## Caenorhabditis elegans hrpk-1, Heterogeneous nuclear ribonucleoprotein K homolog

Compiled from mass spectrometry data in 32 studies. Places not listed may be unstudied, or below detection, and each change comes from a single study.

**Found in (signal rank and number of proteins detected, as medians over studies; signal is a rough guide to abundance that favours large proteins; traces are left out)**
gonad — rank 390 of 2500 (1 study)
whole animal — rank 560 of 4300 (5 studies, 230 to 840)
whole body — rank 790 of 5100 (8 studies, middle half 730 to 860)
whole organism — rank 720 of 3800 (7 studies, 440 to 1100)
germline — rank 320 of 720 (1 study)
young adult — rank 860 of 4900 (3 studies, 430 to 970)
L4 larva — rank 780 of 3800 (2 studies, 680 to 880)
embryo — rank 610 of 1900 (1 study)
larva — rank 830 of 3300 (1 study)
dauer larva — rank 840 of 3100 (1 study)
gravid adult — rank 940 of 3400 (1 study)
adult worm — rank 830 of 2100 (1 study)
whole worm — rank 970 of 1400 (1 study)
intestine — rank 1400 of 2100 (1 study)

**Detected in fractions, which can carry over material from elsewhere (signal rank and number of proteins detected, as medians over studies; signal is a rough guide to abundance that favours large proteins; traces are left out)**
L4 larva, mitochondria — rank 510 of 5900 (1 study)
whole-animal lysate, insoluble fraction — rank 520 of 2700 (1 study)
whole-animal lysate, soluble fraction — rank 810 of 4000 (1 study)
whole animal, insoluble fraction — rank 1000 of 3900 (1 study)
whole animal, polysomes — rank 880 of 2900 (1 study)

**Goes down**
adult day 5 vs adult day 1, in single whole adult Caenorhabditis elegans worms: 1.8× (n=11)
added Sip1 vs no added chaperone, in insoluble fraction of lysate from non-synchronized hsp-17 deletion Caenorhabditis elegans heated at 37 °C: 2.5× (n=4)

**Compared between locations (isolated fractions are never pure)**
gonad vs intestine, single-worm tissue, in Caenorhabditis elegans: 10× higher (n=6)
gonad vs intestine, tissue pooled from five worms, in Caenorhabditis elegans: 4.1× higher (n=4)
gonad vs intestine, in Caenorhabditis elegans: 7.9× higher (n=3)